== Protein abundance in vehicle-treated human HCT116 cells with degron-tagged CINP (6 h) (1 to 245 of 6138) ==

In these HCT116 colorectal cancer cells, the endogenous CINP gene was fused to an FKBP12F36V degron so that the protein can be destroyed within hours by adding the degrader dTAG-V1. CINP is part of the 55LCC complex, which works with SPATA5, SPATA5L1 and C1orf109 in the maturation of ribosomes. This sample is the solvent control, exposed to DMSO for 6 hours.

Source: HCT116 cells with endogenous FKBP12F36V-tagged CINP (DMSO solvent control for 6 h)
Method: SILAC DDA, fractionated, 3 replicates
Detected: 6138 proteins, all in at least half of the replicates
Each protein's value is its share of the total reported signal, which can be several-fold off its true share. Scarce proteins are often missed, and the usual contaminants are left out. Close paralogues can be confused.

ACTG1 (Actin, cytoplasmic 2) [P63261] — 20000 ppm
KRT8 (Keratin, type II cytoskeletal 8) [P05787] — 14000 ppm
KRT18 (Keratin, type I cytoskeletal 18) [P05783] — 11000 ppm
KRT19 (Keratin, type I cytoskeletal 19) [P08727] — 7800 ppm
HSPD1 (60 kDa heat shock protein, mitochondrial) [P10809] — 7700 ppm
ENO1 (Alpha-enolase) [P06733] — 7300 ppm
HSP90AB1 (Heat shock protein HSP 90-beta) [P08238] — 7000 ppm
TUBB4B (Tubulin beta-4B chain) [P68371] — 6100 ppm
NCL (Nucleolin) [P19338] — 6000 ppm
FASN (Fatty acid synthase) [P49327] — 5800 ppm
ANXA2 (Annexin A2) [P07355] — 5700 ppm
PLEC (Plectin) [Q15149] — 5700 ppm
H4C1 (Histone H4) [P62805] — 5200 ppm
EZR (Ezrin) [P15311] — 5200 ppm
PKM (Pyruvate kinase PKM) [P14618] — 5000 ppm
TUBA1B (Tubulin alpha-1B chain) [P68363] — 5000 ppm
HNRNPA2B1 (Heterogeneous nuclear ribonucleoproteins A2/B1) [P22626] — 4900 ppm
EEF1A1/EEF1A1P5 (Elongation factor 1-alpha 1) [P68104] — 4800 ppm
EEF2 (Elongation factor 2) [P13639] — 4700 ppm
NPM1 (Nucleophosmin) [P06748] — 4300 ppm
HNRNPM (Heterogeneous nuclear ribonucleoprotein M) [P52272] — 4300 ppm
AHNAK (Neuroblast differentiation-associated protein AHNAK) [Q09666] — 4300 ppm
PRKDC (DNA-dependent protein kinase catalytic subunit) [P78527] — 4300 ppm
H2BC5/H2BC15/H2BC13 (Histone H2B type 1-D) [P58876] — 3800 ppm
FLNA (Filamin-A) [P21333] — 3700 ppm
GAPDH (Glyceraldehyde-3-phosphate dehydrogenase) [P04406] — 3700 ppm
ALDOA (Fructose-bisphosphate aldolase A) [P04075] — 3600 ppm
FLNB (Filamin-B) [O75369] — 3500 ppm
HSPA8 (Heat shock cognate 71 kDa protein) [P11142] — 3500 ppm
P4HB (Protein disulfide-isomerase) [P07237] — 3400 ppm
H3C15/H3-4/H3-3A/… (Histone H3.2) [Q71DI3] — 3400 ppm
ATP5F1A (ATP synthase F(1) complex subunit alpha, mitochondrial) [P25705] — 3300 ppm
MDH2 (Malate dehydrogenase, mitochondrial) [P40926] — 3300 ppm
TUFM (Elongation factor Tu, mitochondrial) [P49411] — 3200 ppm
CFL1 (Cofilin-1) [P23528] — 3200 ppm
H1-2 (Histone H1.2) [P16403] — 3200 ppm
ATP5F1B (ATP synthase F(1) complex subunit beta, mitochondrial) [P06576] — 3100 ppm
TKT (Transketolase) [P29401] — 3100 ppm
PGK1 (Phosphoglycerate kinase 1) [P00558] — 3000 ppm
HSPA5 (Endoplasmic reticulum chaperone BiP) [P11021] — 2900 ppm
LRPPRC (Leucine-rich PPR motif-containing protein, mitochondrial) [P42704] — 2900 ppm
HSP90AA1 (Heat shock protein HSP 90-alpha) [P07900] — 2800 ppm
HSPE1 (10 kDa heat shock protein, mitochondrial) [P61604] — 2600 ppm
MYH9 (Myosin-9) [P35579] — 2600 ppm
SFN (14-3-3 protein sigma) [P31947] — 2600 ppm
HNRNPA1 (Heterogeneous nuclear ribonucleoprotein A1) [P09651] — 2600 ppm
HNRNPD (Heterogeneous nuclear ribonucleoprotein D0) [Q14103] — 2600 ppm
LMNA (Prelamin-A/C) [P02545] — 2500 ppm
CCT8 (T-complex protein 1 subunit theta) [P50990] — 2500 ppm
PRDX1 (Peroxiredoxin-1) [Q06830] — 2500 ppm
LDHB (L-lactate dehydrogenase B chain) [P07195] — 2500 ppm
XRCC6 (X-ray repair cross-complementing protein 6) [P12956] — 2400 ppm
EEF1G (Elongation factor 1-gamma) [P26641] — 2300 ppm
HNRNPK (Heterogeneous nuclear ribonucleoprotein K) [P61978] — 2300 ppm
HSPA9 (Stress-70 protein, mitochondrial) [P38646] — 2300 ppm
TPI1 (Triosephosphate isomerase) [P60174] — 2300 ppm
LDHA (L-lactate dehydrogenase A chain) [P00338] — 2200 ppm
PPIA (Peptidyl-prolyl cis-trans isomerase A) [P62937] — 2200 ppm
AKAP12 (A-kinase anchor protein 12) [Q02952] — 2200 ppm
STIP1 (Stress-induced-phosphoprotein 1) [P31948] — 2200 ppm
ACTN4 (Alpha-actinin-4) [O43707] — 2100 ppm
HSP90B1 (Endoplasmin) [P14625] — 2100 ppm
YWHAZ (14-3-3 protein zeta/delta) [P63104] — 2100 ppm
CCT3 (T-complex protein 1 subunit gamma) [P49368] — 2000 ppm
RPL3 (Large ribosomal subunit protein uL3) [P39023] — 1900 ppm
TRIM28 (Transcription intermediary factor 1-beta) [Q13263] — 1900 ppm
RPL18 (Large ribosomal subunit protein eL18) [Q07020] — 1900 ppm
NME2 (Nucleoside diphosphate kinase B) [P22392] — 1900 ppm
PDIA3 (Protein disulfide-isomerase A3) [P30101] — 1900 ppm
PARP1 (Poly [ADP-ribose] polymerase 1) [P09874] — 1900 ppm
HNRNPU (Heterogeneous nuclear ribonucleoprotein U) [Q00839] — 1900 ppm
CCT2 (T-complex protein 1 subunit beta) [P78371] — 1900 ppm
H2AC18/H2AC20 (Histone H2A type 2-A) [Q6FI13] — 1800 ppm
RPL4 (Large ribosomal subunit protein uL4) [P36578] — 1800 ppm
EIF3A (Eukaryotic translation initiation factor 3 subunit A) [Q14152] — 1800 ppm
YWHAE (14-3-3 protein epsilon) [P62258] — 1800 ppm
DDX21 (Nucleolar RNA helicase 2) [Q9NR30] — 1700 ppm
TPM3 (Tropomyosin 3) [A0A087WWU8] — 1700 ppm
DYNC1H1 (Cytoplasmic dynein 1 heavy chain 1) [Q14204] — 1700 ppm
MKI67 (Proliferation marker protein Ki-67) [P46013] — 1700 ppm
GCN1 (Stalled ribosome sensor GCN1) [Q92616] — 1700 ppm
EIF5A/EIF5AL1 (Eukaryotic translation initiation factor 5A-1) [P63241] — 1700 ppm
HSPA4 (Heat shock 70 kDa protein 4) [P34932] — 1600 ppm
RPLP0/RPLP0P6 (Large ribosomal subunit protein uL10) [P05388] — 1600 ppm
SHMT2 (Serine hydroxymethyltransferase, mitochondrial) [P34897] — 1600 ppm
DDX5 (Probable ATP-dependent RNA helicase DDX5) [P17844] — 1600 ppm
SYNCRIP (Heterogeneous nuclear ribonucleoprotein Q) [O60506] — 1600 ppm
PTMA (Prothymosin alpha) [P06454] — 1600 ppm
RPL6 (Large ribosomal subunit protein eL6) [Q02878] — 1600 ppm
SFPQ (Splicing factor, proline- and glutamine-rich) [P23246] — 1600 ppm
PARK7 (Parkinson disease protein 7) [Q99497] — 1500 ppm
SLC25A5 (ADP/ATP translocase 2) [P05141] — 1500 ppm
HSPA1B/HSPA1A (Heat shock 70 kDa protein 1B) [P0DMV9] — 1500 ppm
CCT5 (T-complex protein 1 subunit epsilon) [P48643] — 1500 ppm
CCT4 (T-complex protein 1 subunit delta) [P50991] — 1500 ppm
CKB (Creatine kinase B-type) [P12277] — 1500 ppm
PDIA4 (Protein disulfide-isomerase A4) [P13667] — 1500 ppm
CLTC (Clathrin heavy chain 1) [Q00610] — 1500 ppm
CCT6A (T-complex protein 1 subunit zeta) [P40227] — 1500 ppm
GSTP1 (Glutathione S-transferase P) [P09211] — 1500 ppm
RPS20 (Small ribosomal subunit protein uS10) [P60866] — 1500 ppm
IMPDH2 (Inosine-5'-monophosphate dehydrogenase 2) [P12268] — 1500 ppm
DHX9 (ATP-dependent RNA helicase A) [Q08211] — 1500 ppm
NONO (Non-POU domain-containing octamer-binding protein) [Q15233] — 1500 ppm
HNRNPA3 (Heterogeneous nuclear ribonucleoprotein A3) [P51991] — 1500 ppm
PPIB (Peptidyl-prolyl cis-trans isomerase B) [P23284] — 1400 ppm
ILF3 (Interleukin enhancer-binding factor 3) [Q12906] — 1400 ppm
HMGB1 (High mobility group protein B1) [P09429] — 1400 ppm
FLNC (Filamin-C) [Q14315] — 1400 ppm
RPL10A (Large ribosomal subunit protein uL1) [P62906] — 1400 ppm
VCP (Transitional endoplasmic reticulum ATPase) [P55072] — 1400 ppm
IMMT (MICOS complex subunit MIC60) [Q16891] — 1400 ppm
UBA1 (Ubiquitin-like modifier-activating enzyme 1) [P22314] — 1400 ppm
SPTBN1 (Spectrin beta chain, non-erythrocytic 1) [Q01082] — 1400 ppm
RPS4X (Small ribosomal subunit protein eS4, X isoform) [P62701] — 1400 ppm
PHB1 (Prohibitin 1) [P35232] — 1300 ppm
RPS27A (Ubiquitin-ribosomal protein eS31 fusion protein) [P62979] — 1300 ppm
RPS2 (Small ribosomal subunit protein uS5) [P15880] — 1300 ppm
ACLY (ATP-citrate synthase) [P53396] — 1300 ppm
PPP2R1A (Serine/threonine-protein phosphatase 2A 65 kDa regulatory subunit A alpha isoform) [P30153] — 1300 ppm
ATIC (Bifunctional purine biosynthesis protein ATIC) [P31939] — 1300 ppm
XRCC5 (X-ray repair cross-complementing protein 5) [P13010] — 1300 ppm
MTHFD1 (C-1-tetrahydrofolate synthase, cytoplasmic) [P11586] — 1300 ppm
PA2G4 (Proliferation-associated protein 2G4) [Q9UQ80] — 1300 ppm
S100A4 (Protein S100-A4) [P26447] — 1300 ppm
KPNB1 (Importin subunit beta-1) [Q14974] — 1300 ppm
EPRS1 (Bifunctional glutamate/proline--tRNA ligase) [P07814] — 1200 ppm
DDX3X (ATP-dependent RNA helicase DDX3X) [O00571] — 1200 ppm
SERBP1 (SERPINE1 mRNA-binding protein 1) [Q8NC51] — 1200 ppm
RPS3A (Small ribosomal subunit protein eS1) [P61247] — 1200 ppm
PRDX2 (Peroxiredoxin-2) [P32119] — 1200 ppm
RPS10 [A0A1W2PQS6] — 1200 ppm
TCP1 (T-complex protein 1 subunit alpha) [P17987] — 1200 ppm
PRDX6 (Peroxiredoxin-6) [P30041] — 1200 ppm
SNRNP200 (U5 small nuclear ribonucleoprotein 200 kDa helicase) [O75643] — 1200 ppm
EIF4A1 (Eukaryotic initiation factor 4A-I) [P60842] — 1200 ppm
ANXA1 (Annexin A1) [P04083] — 1200 ppm
LONP1 (Lon protease homolog, mitochondrial) [P36776] — 1200 ppm
RPL5 (Large ribosomal subunit protein uL18) [P46777] — 1200 ppm
RPL31 (Large ribosomal subunit protein eL31) [P62899] — 1200 ppm
HNRNPR (Heterogeneous nuclear ribonucleoprotein R) [O43390] — 1200 ppm
RSL1D1 (Ribosomal L1 domain-containing protein 1) [O76021] — 1200 ppm
MSN (Moesin) [P26038] — 1200 ppm
SPTAN1 (Spectrin alpha chain, non-erythrocytic 1) [Q13813] — 1200 ppm
SND1 (Staphylococcal nuclease domain-containing protein 1) [Q7KZF4] — 1100 ppm
RPS3 (Small ribosomal subunit protein uS3) [P23396] — 1100 ppm
MTAP (S-methyl-5'-thioadenosine phosphorylase) [Q13126] — 1100 ppm
ANXA5 (Annexin A5) [P08758] — 1100 ppm
AHCY (Adenosylhomocysteinase) [P23526] — 1100 ppm
PSMD2 (26S proteasome non-ATPase regulatory subunit 2) [Q13200] — 1100 ppm
RPS18 (Small ribosomal subunit protein uS13) [P62269] — 1100 ppm
TOP1 (DNA topoisomerase 1) [P11387] — 1100 ppm
LGALS1 (Galectin-1) [P09382] — 1100 ppm
AARS1 (Alanine--tRNA ligase, cytoplasmic) [P49588] — 1100 ppm
DHX15 (ATP-dependent RNA helicase DHX15) [O43143] — 1100 ppm
MIF (Macrophage migration inhibitory factor) [P14174] — 1100 ppm
VARS1 (Valine--tRNA ligase) [P26640] — 1100 ppm
TPR (Nucleoprotein TPR) [P12270] — 1100 ppm
ACADVL (Very long-chain specific acyl-CoA dehydrogenase, mitochondrial) [P49748] — 1100 ppm
SRSF1 (Serine/arginine-rich splicing factor 1) [Q07955] — 1100 ppm
TMSB10 (Thymosin beta-10) [P63313] — 1100 ppm
TLN1 (Talin-1) [Q9Y490] — 1100 ppm
IPO5 (Importin-5) [O00410] — 1100 ppm
CTNNA1 (Catenin alpha-1) [P35221] — 1100 ppm
RPS9 (Small ribosomal subunit protein uS4) [P46781] — 1100 ppm
GLO1 (Lactoylglutathione lyase) [Q04760] — 1100 ppm
RPS25 (Small ribosomal subunit protein eS25) [P62851] — 1100 ppm
PRPF8 (Pre-mRNA-processing-splicing factor 8) [Q6P2Q9] — 1100 ppm
CROCC (Rootletin) [Q5TZA2] — 1100 ppm
FSCN1 (Fascin) [Q16658] — 1100 ppm
RPL7 (Large ribosomal subunit protein uL30) [P18124] — 1000 ppm
PABPC1 (Polyadenylate-binding protein 1) [P11940] — 1000 ppm
LMNB2 (Lamin-B2) [Q03252] — 1000 ppm
H2AZ2/H2AZ1 (Histone H2A.V) [Q71UI9] — 1000 ppm
TRAP1 (Heat shock protein 75 kDa, mitochondrial) [Q12931] — 1000 ppm
HNRNPAB (Heterogeneous nuclear ribonucleoprotein A/B) [Q99729] — 1000 ppm
MAP4 (Microtubule-associated protein) [E7EVA0] — 1000 ppm
SF3B1 (Splicing factor 3B subunit 1) [O75533] — 1000 ppm
PYGL (Glycogen phosphorylase, liver form) [P06737] — 1000 ppm
GART (Trifunctional purine biosynthetic protein adenosine-3) [P22102] — 1000 ppm
ALDH18A1 (Delta-1-pyrroline-5-carboxylate synthase) [P54886] — 1000 ppm
HYOU1 (Hypoxia up-regulated protein 1) [Q9Y4L1] — 1000 ppm
MCM3 (DNA replication licensing factor MCM3) [P25205] — 1000 ppm
HNRNPA0 (Heterogeneous nuclear ribonucleoprotein A0) [Q13151] — 1000 ppm
CALM3/CALM2/CALM1 (Calmodulin-3) [P0DP25] — 980 ppm
MCM7 (DNA replication licensing factor MCM7) [P33993] — 980 ppm
CS (Citrate synthase, mitochondrial) [O75390] — 980 ppm
HNRNPL (Heterogeneous nuclear ribonucleoprotein L) [P14866] — 980 ppm
ANXA6 (Annexin A6) [P08133] — 980 ppm
FABP5 (Fatty acid-binding protein 5) [Q01469] — 960 ppm
GPI (Glucose-6-phosphate isomerase) [P06744] — 960 ppm
SRSF2 (Serine/arginine-rich splicing factor 2) [Q01130] — 960 ppm
PCNA (Proliferating cell nuclear antigen) [P12004] — 950 ppm
EFTUD2 (116 kDa U5 small nuclear ribonucleoprotein component) [Q15029] — 950 ppm
EIF3B (Eukaryotic translation initiation factor 3 subunit B) [P55884] — 940 ppm
TUBB2A/TUBB2B (Tubulin beta-2A chain) [Q13885] — 940 ppm
PDCD11 (Protein RRP5 homolog) [Q14690] — 940 ppm
GLUD1/GLUD2 (Glutamate dehydrogenase 1, mitochondrial) [P00367] — 930 ppm
IQGAP1 (Ras GTPase-activating-like protein IQGAP1) [P46940] — 930 ppm
CCT7 (T-complex protein 1 subunit eta) [Q99832] — 930 ppm
NOP56 (Nucleolar protein 56) [O00567] — 930 ppm
SRRM2 (Serine/arginine repetitive matrix protein 2) [Q9UQ35] — 920 ppm
RARS1 (Arginine--tRNA ligase, cytoplasmic) [P54136] — 920 ppm
SSRP1 (FACT complex subunit SSRP1) [Q08945] — 910 ppm
RPN1 (Dolichyl-diphosphooligosaccharide--protein glycosyltransferase subunit 1) [P04843] — 910 ppm
ACTN1 (Alpha-actinin-1) [P12814] — 910 ppm
MCM4 (DNA replication licensing factor MCM4) [P33991] — 910 ppm
KHSRP (Far upstream element-binding protein 2) [Q92945] — 910 ppm
RPS12 (Small ribosomal subunit protein eS12) [P25398] — 900 ppm
CANX (Calnexin) [P27824] — 900 ppm
SNRNP70 (U1 small nuclear ribonucleoprotein 70 kDa) [P08621] — 900 ppm
ATP1A1 (Sodium/potassium-transporting ATPase subunit alpha-1) [P05023] — 890 ppm
FBL (rRNA 2'-O-methyltransferase fibrillarin) [P22087] — 890 ppm
RPS19 (Small ribosomal subunit protein eS19) [P39019] — 890 ppm
RPL11 (Large ribosomal subunit protein uL5) [P62913] — 880 ppm
GOT2 (Aspartate aminotransferase, mitochondrial) [P00505] — 880 ppm
RANBP2 (E3 SUMO-protein ligase RanBP2) [P49792] — 880 ppm
MATR3 (Matrin-3) [P43243] — 870 ppm
PSAP (Prosaposin) [P07602] — 870 ppm
GARS1 (Glycine--tRNA ligase) [P41250] — 860 ppm
CBX3 (Chromobox protein homolog 3) [Q13185] — 850 ppm
HNRNPC (Heterogeneous nuclear ribonucleoprotein C) [B4DY08] — 850 ppm
PFKP (ATP-dependent 6-phosphofructokinase, platelet type) [Q01813] — 850 ppm
RRP12 (RRP12-like protein) [Q5JTH9] — 850 ppm
GANAB (Neutral alpha-glucosidase AB) [Q14697] — 850 ppm
ATP2A2 (Sarcoplasmic/endoplasmic reticulum calcium ATPase 2) [P16615] — 850 ppm
VDAC1 (Non-selective voltage-gated ion channel VDAC1) [P21796] — 840 ppm
PUF60 (Poly(U)-binding-splicing factor PUF60) [H0YEM1] — 840 ppm
TXN (Thioredoxin) [P10599] — 840 ppm
PSMC4 (26S proteasome regulatory subunit 6B) [P43686] — 830 ppm
GDI2 (Rab GDP dissociation inhibitor beta) [P50395] — 830 ppm
NUMA1 (Nuclear mitotic apparatus protein 1) [Q14980] — 830 ppm
ACAT1 (Acetyl-CoA acetyltransferase, mitochondrial) [P24752] — 820 ppm
TALDO1 (Transaldolase) [P37837] — 820 ppm
RPSA (Small ribosomal subunit protein uS2) [P08865] — 810 ppm
IARS1 (Isoleucine--tRNA ligase, cytoplasmic) [P41252] — 800 ppm
LTA4H (Leukotriene A-4 hydrolase) [P09960] — 800 ppm
MYBBP1A (Myb-binding protein 1A) [Q9BQG0] — 780 ppm
ASMTL (Probable bifunctional dTTP/UTP pyrophosphatase/methyltransferase protein) [O95671] — 780 ppm
RUVBL1 (RuvB-like 1) [Q9Y265] — 770 ppm
RPS15 (Small ribosomal subunit protein uS19) [P62841] — 770 ppm
CAP1 (Adenylyl cyclase-associated protein 1) [Q01518] — 770 ppm
VCL (Vinculin) [P18206] — 770 ppm
EIF4A3 (Eukaryotic initiation factor 4A-III) [P38919] — 760 ppm
NUDC (Nuclear migration protein nudC) [Q9Y266] — 760 ppm

Beyond cytoplasmic actin, keratins 8, 18 and 19 are among the most abundant proteins, reflecting the epithelial origin of the cells. Histones, translation elongation factors, glycolytic enzymes and heterogeneous nuclear ribonucleoproteins also rank highly.